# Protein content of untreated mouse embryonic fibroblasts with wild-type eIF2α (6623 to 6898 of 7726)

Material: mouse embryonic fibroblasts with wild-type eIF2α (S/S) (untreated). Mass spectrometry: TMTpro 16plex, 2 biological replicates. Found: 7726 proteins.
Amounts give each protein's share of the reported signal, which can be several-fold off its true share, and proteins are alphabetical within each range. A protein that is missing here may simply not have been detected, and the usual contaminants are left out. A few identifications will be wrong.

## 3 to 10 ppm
gene	accession	protein
1700017B05Rik	Q3TEI4	Uncharacterized protein C15orf39 homolog
Abtb3	Q6GQW0	Ankyrin repeat- and BTB/POZ domain-containing protein 3
Adcy3	Q8VHH7	Adenylate cyclase type 3
Adgra3	Q7TT36	Adhesion G protein-coupled receptor A3
Aebp2	Q9Z248	Zinc finger protein AEBP2
Ak5	Q920P5	Adenylate kinase isoenzyme 5
Ankrd27	Q3UMR0	Ankyrin repeat domain-containing protein 27
Aph1a	Q8BVF7	Gamma-secretase subunit APH-1A
Arfip2	Q8K221	Arfaptin-2
Ark2n	Q8BH50	Protein ARK2N
Arl13b	Q640N2	ADP-ribosylation factor-like protein 13B
Arrb1	Q8BWG8	Beta-arrestin-1
Asxl1	P59598	Polycomb group protein ASXL1
Atg13	Q91YI1	Autophagy-related protein 13
Bad	Q61337	Bcl2-associated agonist of cell death
Bbip1	J3QMK2	BBSome interacting protein 1
Bbs2	Q9CWF6	BBSome complex member BBS2
Bbs7	Q8K2G4	BBSome complex member BBS7
Bcl7a	Q9CXE2	B-cell CLL/lymphoma 7 protein family member A
Bicra	F8VPZ9	BRD4-interacting chromatin-remodeling complex-associated protein
Blnk	Q9QUN3	B-cell linker protein
Bloc1s1	O55102	Biogenesis of lysosome-related organelles complex 1 subunit 1
Bloc1s3	Q5U5M8	Biogenesis of lysosome-related organelles complex 1 subunit 3
Borcs7	Q9CRC6	BLOC-1-related complex subunit 7
Btbd1	P58544	BTB/POZ domain-containing protein 1
Calhm2	Q8VEC4	Calcium homeostasis modulator protein 2
Capn15	Q9JLG8	Calpain-15
Capn6	O35646	Calpain-6
Cbx6	Q9DBY5	Chromobox protein homolog 6
Cby1	Q9D1C2	Protein chibby homolog 1
Cc2d2a	Q8CFW7	Coiled-coil and C2 domain-containing protein 2A
Ccdc120	A2AEV7	Coiled-coil domain-containing protein 120
Cd1d1/Cd1d2	P11609	Antigen-presenting glycoprotein CD1d1
Cd99l2	Q8BIF0	CD99 antigen-like protein 2
Cdc7	Q9Z0H0	Cell division cycle 7-related protein kinase
Cdr2l	A2A6T1	Cerebellar degeneration-related protein 2-like
Cenpb	P27790	Major centromere autoantigen B
Cenpi	Q8K1K4	Centromere protein I
Cenpo	Q8K015	Centromere protein O
Cenpp	Q9CZ92	Centromere protein P
Cenpv	Q9CXS4	Centromere protein V
Cep44	Q5HZK1	Centrosomal protein of 44 kDa
Chsy1	Q6ZQ11	Chondroitin sulfate synthase 1
Ciao2a	Q9DCL2	Cytosolic iron-sulfur assembly component 2A
Cnnm3	Q32NY4	Metal transporter CNNM3
Cnst	Q8CBC4	Consortin
Col8a1	Q00780	Collagen alpha-1(VIII) chain
Coq6	Q8R1S0	Ubiquinone biosynthesis monooxygenase COQ6, mitochondrial
Coq7	P97478	NADPH-dependent 3-demethoxyubiquinone 3-hydroxylase, mitochondrial
Coq8b	Q566J8	Atypical kinase COQ8B, mitochondrial
Cox11	Q6P8I6	Cytochrome c oxidase assembly protein COX11, mitochondrial
Crtc1	Q68ED7	CREB-regulated transcription coactivator 1
Cyp1b1	Q64429	Cytochrome P450 1B1
Cystm1	Q8K353	Cysteine-rich and transmembrane domain-containing protein 1
Dalrd3	Q6PJN8	DALR anticodon-binding domain-containing protein 3
Dclre1c	Q8K4J0	Protein artemis
Ddx59	Q9DBN9	Probable ATP-dependent RNA helicase DDX59
Dennd2a	Q8C4S8	DENN domain-containing protein 2A
Deptor	Q570Y9	DEP domain-containing mTOR-interacting protein
Dhx34	Q66JM5	Probable ATP-dependent RNA helicase DHX34
Dipk1a	Q9D6I7	Divergent protein kinase domain 1A
Dnajb2	Q9QYI5	DnaJ homolog subfamily B member 2
Dock9	Q8BIK4	Dedicator of cytokinesis protein 9
Dolpp1	Q9JMF7	Dolichyldiphosphatase 1
Dusp14	Q9JLY7	Dual specificity protein phosphatase 14
Dvl1	P51141	Segment polarity protein dishevelled homolog DVL-1
Dync2i1	Q8C761	Cytoplasmic dynein 2 intermediate chain 1
E2f6	O54917	Transcription factor E2F6
Ebf1	Q07802	Transcription factor COE1
Edem1	Q925U4	ER degradation-enhancing alpha-mannosidase-like protein 1
Eif4ebp1	Q60876	Eukaryotic translation initiation factor 4E-binding protein 1
Elovl5	Q8BHI7	Very long chain fatty acid elongase 5
Emsy	Q8BMB0	BRCA2-interacting transcriptional repressor EMSY
Endov	Q8C9A2	Endonuclease V
Engase	Q8BX80	Cytosolic endo-beta-N-acetylglucosaminidase
Epha4	Q03137	Ephrin type-A receptor 4
Erf	P70459	ETS domain-containing transcription factor ERF
Errfi1	Q99JZ7	ERBB receptor feedback inhibitor 1
Etaa1	Q5SVT3	Ewing's tumor-associated antigen 1 homolog
Evi5l	H3BJ67	Ecotropic viral integration site 5 like
F2r	P30558	Proteinase-activated receptor 1
F630007L15Rik	Q3U4K5	Envelope protein
Fam118a	Q91YN1	Protein FAM118A
Fam219a	Q9D772	Protein FAM219A
Fgfr2	B9EKY4	Fibroblast growth factor receptor
Fig4	Q91WF7	Polyphosphoinositide phosphatase
Gdap2	Q9DBL2	Ganglioside-induced differentiation-associated protein 2
Glis1	Q8K1M4	Zinc finger protein GLIS1
Gmcl1	Q920G9	Germ cell-less protein-like 1
Gnptab	Q69ZN6	N-acetylglucosamine-1-phosphotransferase subunits alpha/beta
Gspt2	Q149F3	Eukaryotic peptide chain release factor GTP-binding subunit ERF3B
H2-Q8	P14430	H-2 class I histocompatibility antigen, Q8 alpha chain
Hdac8	Q8VH37	Histone deacetylase 8
Hebp2	Q9WU63	Heme-binding protein 2
Hoxa3	P02831	Homeobox protein Hox-A3
Hspb6	Q5EBG6	Heat shock protein beta-6
Htatip2	Q9Z2G9	Protein HTATIP2
Htra1	Q9R118	Serine protease HTRA1
Hyi	Q8R1F5	Putative hydroxypyruvate isomerase
Id4	P41139	DNA-binding protein inhibitor ID-4
Ifi203	O35368	Interferon-activable protein 203
Ifngr1	P15261	Interferon gamma receptor 1
Ift122	Q6NWV3	Intraflagellar transport protein 122 homolog
Ift46	Q9DB07	Intraflagellar transport protein 46 homolog
Iftap	Q9CQI4	Intraflagellar transport-associated protein
Irak1	Q62406	Interleukin-1 receptor-associated kinase 1
Itpkc	Q7TS72	Inositol-trisphosphate 3-kinase C
Itprip	Q3TNL8	Inositol 1,4,5-trisphosphate receptor-interacting protein
Jade2	Q6ZQF7	E3 ubiquitin-protein ligase Jade-2
Jdp2	P97875	Jun dimerization protein 2
Kctd18	Q6DI85	Kctd18 protein
Kctd6	Q8BNL5	BTB/POZ domain-containing protein KCTD6
Khnyn	Q80U38	Protein KHNYN
Klhl7	Q8BUL5	Kelch-like protein 7
Klra4	Q60651	Killer cell lectin-like receptor 4
Klrg2	Q3UM83	Killer cell lectin-like receptor subfamily G member 2
Kmt2b	O08550	Histone-lysine N-methyltransferase 2B
Kmt2c	Q8BRH4	Histone-lysine N-methyltransferase 2C
Krt19	P19001	Keratin, type I cytoskeletal 19
Lacc1	Q8BZT9	Purine nucleoside phosphorylase LACC1
Large1	Q9Z1M7	Xylosyl- and glucuronyltransferase LARGE1
Lmtk2	Q3TYD6	Serine/threonine-protein kinase LMTK2
LOC72520	Q811J2	LOC72520 protein
Lpar1	P61793	Lysophosphatidic acid receptor 1
Lrfn4	Q80XU8	Leucine-rich repeat and fibronectin type-III domain-containing protein 4
Ltbp2	O08999	Latent-transforming growth factor beta-binding protein 2
Lyrm2	Q8R033	LYR motif-containing protein 2
Mafk	Q61827	Transcription factor MafK
Magee1	Q6PCZ4	Melanoma-associated antigen E1
Mcm8	Q9CWV1	DNA helicase MCM8
Mcph1	Q7TT79	Microcephalin
Mcts2	Q9CQ21	Malignant T-cell-amplified sequence 2
Metap1d	Q9CPW9	Methionine aminopeptidase 1D, mitochondrial
Mief1	Q8BGV8	Mitochondrial dynamics protein MID51
Mknk1	O08605	MAP kinase-interacting serine/threonine-protein kinase 1
Mlx	O08609	Max-like protein X
MNCb-2990	Q9JJ93	Uncharacterized protein C14orf119 homolog
Mrpl34	Q99N91	Large ribosomal subunit protein bL34m
Mrpl35	Q9CQL6	Large ribosomal subunit protein bL35m
Msl1	Q6PDM1	Male-specific lethal 1 homolog
Msln	Q61468	Mesothelin
Mtfr2	Q8VED8	Mitochondrial fission regulator 2
Mthfr	Q9WU20	Methylenetetrahydrofolate reductase (NADPH)
Mvb12b	Q6KAU4	Multivesicular body subunit 12B
N4bp2	F8VQG7	NEDD4-binding protein 2-like 2
Nabp1	Q8BGW5	SOSS complex subunit B2
Nars2	Q8BGV0	Asparaginyl-tRNA synthetase
Nat2	P50295	Arylamine N-acetyltransferase 2
Ndst2	P52850	Bifunctional heparan sulfate N-deacetylase/N-sulfotransferase 2
Nfatc2	Q60591	Nuclear factor of activated T-cells, cytoplasmic 2
Nfatc3	P97305	Nuclear factor of activated T-cells, cytoplasmic 3
Nfia	Q02780	Nuclear factor 1 A-type
Nhej1	Q3KNJ2	Non-homologous end-joining factor 1
Nkapd1	Q6NX79	Expressed sequence AU019823
Nptxr	Q99J85	Neuronal pentraxin receptor
Oas2	E9Q9A9	2'-5'-oligoadenylate synthase 2
Ociad2	Q9D8W7	OCIA domain-containing protein 2
Osbpl5	Q9ER64	Oxysterol-binding protein-related protein 5
Pax9/Pax1	P47242	Paired box protein Pax-9
Pcnx3	Q8VI59	Pecanex-like protein 3
Pde8a	O88502	High affinity cAMP-specific and IBMX-insensitive 3',5'-cyclic phosphodiesterase 8A
Pdss2	Q33DR3	All trans-polyprenyl-diphosphate synthase PDSS2
Pdzd11	Q9CZG9	PDZ domain-containing protein 11
Pear1	Q8VIK5	Platelet endothelial aggregation receptor 1
Pex12	Q8VC48	Peroxisome assembly protein 12
Phaf1	Q922R1	Phagosome assembly factor 1
Phlpp1	Q8CHE4	PH domain leucine-rich repeat-containing protein phosphatase 1
Phykpl	Q8R1K4	5-phosphohydroxy-L-lysine phospho-lyase
Pik3cd	O35904	Phosphatidylinositol 4,5-bisphosphate 3-kinase catalytic subunit delta isoform
Pip4k2a	O70172	Phosphatidylinositol 5-phosphate 4-kinase type-2 alpha
Pip4p1	Q3TWL2	Type 1 phosphatidylinositol 4,5-bisphosphate 4-phosphatase
Pkmyt1	Q9ESG9	Membrane-associated tyrosine- and threonine-specific cdc2-inhibitory kinase
Plekha1	Q8BUL6	Pleckstrin homology domain-containing family A member 1
Plekhm1	Q7TSI1	Pleckstrin homology domain-containing family M member 1
Ppl	Q9R269	Periplakin
Ppm1d	Q9QZ67	Protein phosphatase 1D
Ppp2r5b	Q6PD28	Serine/threonine-protein phosphatase 2A 56 kDa regulatory subunit beta isoform
Ppp3cb	G3X8U7	Serine/threonine-protein phosphatase
Prag1	Q571I4	Inactive tyrosine-protein kinase PRAG1
Prdm10	Q3UTQ7	PR domain zinc finger protein 10
Prkag2	Q91WG5	5'-AMP-activated protein kinase subunit gamma-2
Prkar1b	P12849	cAMP-dependent protein kinase type I-beta regulatory subunit
Prmt6	Q6NZB1	Protein arginine N-methyltransferase 6
Ptpmt1	Q66GT5	Phosphatidylglycerophosphatase and protein-tyrosine phosphatase 1
Q3UUX7	Q3UUX7	Uncharacterized protein C4orf46 homolog
Q8VE95	Q8VE95	UPF0598 protein C8orf82 homolog
Rab3b	Q9CZT8	Ras-related protein Rab-3B
Rapgef2	Q8CHG7	Rap guanine nucleotide exchange factor 2
Rbms3	Q8BWL5	RNA-binding motif, single-stranded-interacting protein 3
Repin1	Q5U4E2	DNA-binding protein REPIN1
Retreg3	Q9CQV4	Reticulophagy regulator 3
Rftn1	Q6A0D4	Raftlin
Rfx7	F8VPJ6	DNA-binding protein RFX7
Rmi2	Q3UPE3	RecQ-mediated genome instability protein 2
Rnf149	Q3U2C5	E3 ubiquitin-protein ligase RNF149
Rps6ka5	Q8C050	Ribosomal protein S6 kinase alpha-5
Rtn4ip1	Q924D0	NAD(P)H oxidoreductase RTN4IP1, mitochondrial
S100a16	Q9D708	Protein S100-A16
Scarb1	Q61009	Scavenger receptor class B member 1
Selenom	Q8VHC3	Selenoprotein M
Sgms2	Q9D4B1	Phosphatidylcholine:ceramide cholinephosphotransferase 2
Sharpin	Q91WA6	Sharpin
Shkbp1	Q6P7W2	SH3KBP1-binding protein 1
Sik2	Q8CFH6	Serine/threonine-protein kinase SIK2
Sinhcaf	Q8C8M1	SIN3-HDAC complex-associated factor
Sirt4	Q8R216	NAD-dependent protein lipoamidase sirtuin-4, mitochondrial
Sirt5	Q8K2C6	NAD-dependent protein deacylase sirtuin-5, mitochondrial
Slc15a4	Q91W98	Solute carrier family 15 member 4
Slc25a15	Q9WVD5	Mitochondrial ornithine transporter 1
Slc25a36	Q922G0	Solute carrier family 25 member 36
Slc27a1	Q60714	Long-chain fatty acid transport protein 1
Slc35b3	Q922Q5	Adenosine 3'-phospho 5'-phosphosulfate transporter 2
Slc35f6	Q8VE96	Solute carrier family 35 member F6
Slc38a7	Q8BWH0	Sodium-coupled neutral amino acid transporter 7
Slc39a11	Q8BWY7	Zinc transporter ZIP11
Slc5a6	Q5U4D8	Sodium-dependent multivitamin transporter
Snrnp25	Q8VIK1	U11/U12 small nuclear ribonucleoprotein 25 kDa protein
Snx15	Q91WE1	Sorting nexin-15
Socs6	Q9JLY0	Suppressor of cytokine signaling 6
Sqle	P52019	Squalene monooxygenase
St3gal4	Q91Y74	CMP-N-acetylneuraminate-beta-galactosamide-alpha-2,3-sialyltransferase 4
Stat5b	P42232	Signal transducer and activator of transcription 5B
Stau2	Q8CJ67	Double-stranded RNA-binding protein Staufen homolog 2
Stk35	Q80ZW0	Serine/threonine-protein kinase 35
Stxbp6	Q8R3T5	Syntaxin-binding protein 6
Sumo1	P63166	Small ubiquitin-related modifier 1
Tada1	Q99LM9	Transcriptional adapter 1
Tada2a	Q8CHV6	Transcriptional adapter 2-alpha
Taf1a	P97357	TATA box-binding protein-associated factor RNA polymerase I subunit A
Tbc1d24	Q3UUG6	TBC1 domain family member 24
Tbck	Q8BM85	TBC domain-containing protein kinase-like protein
Tcf7l1	Q9Z1J1	Transcription factor 7-like 1
Tent4a	Q6PB75	Terminal nucleotidyltransferase 4A
Tgfbr1	Q64729	TGF-beta receptor type-1
Tle5	P63002	TLE family member 5
Tmcc1	Q69ZZ6	Transmembrane and coiled-coil domains protein 1
Tmcc3	Q8R310	Transmembrane and coiled-coil domain protein 3
Tmem104	Q3TB48	Transmembrane protein 104
Tmem19	Q91W52	Transmembrane protein 19
Traf1	P39428	TNF receptor-associated factor 1
Traf7	Q922B6	E3 ubiquitin-protein ligase TRAF7
Trappc6a	Q78XR0	Trafficking protein particle complex subunit 6A
Trim21	Q62191	E3 ubiquitin-protein ligase TRIM21
Trim35	Q8C006	E3 ubiquitin-protein ligase TRIM35
Tshz3	Q8CGV9	Teashirt homolog 3
Tspan9	Q8BJU2	Tetraspanin-9
Tspo	P50637	Translocator protein
Tspyl1	O88852	Testis-specific Y-encoded-like protein 1
Tyw5	A2RSX7	tRNA wybutosine-synthesizing protein 5
Ubn1	Q4G0F8	Ubinuclein-1
Ubxn2b	Q0KL01	UBX domain-containing protein 2B
Upf3a	Q3ULJ3	UPF3 regulator of nonsense transcripts homolog A (Yeast)
Usp11	Q99K46	Ubiquitin carboxyl-terminal hydrolase 11
Usp40	Q8BWR4	Ubiquitin carboxyl-terminal hydrolase 40
Vcpkmt	Q8C436	Protein N-lysine methyltransferase METTL21D
Vps13d	B1ART1	Vacuolar protein sorting 13D
Wdr20	Q3ULP2	WD repeat-containing protein 20
Wee1	P47810	Wee1-like protein kinase
Whr1	Q9JHN8	Winged helix repair factor 1
Yipf4	Q8C407	Protein YIPF4
Zbtb2	Q3V3W4	Zinc finger and BTB domain containing 2
Zc3h10	Q8R205	Zinc finger CCCH domain-containing protein 10
Zcchc2	Q69ZB8	Zinc finger CCHC domain-containing protein 2
Zcchc24	B2RVL6	Zinc finger CCHC domain-containing protein 24
Zcchc7	B1AX39	Zinc finger CCHC domain-containing protein 7
Zfand3	Q497H0	AN1-type zinc finger protein 3
Zfp280b	Q505F4	Zinc finger protein 280B
Zhx1	P70121	Zinc fingers and homeoboxes protein 1
Zmym6	A2A7U2	Zinc finger, MYM-type 6
Zmynd19	Q9CQG3	Zinc finger MYND domain-containing protein 19
Znf185	Q62394	Zinc finger protein 185
Znf511	Q6P0X2	Zinc finger protein 511
Znf768	Q8R0T2	Zinc finger protein 768
Znf800	Q0VEE6	Zinc finger protein 800
Znf827	Q505G8	Zinc finger protein 827
Znf865	Q3U3I9	Zinc finger protein 865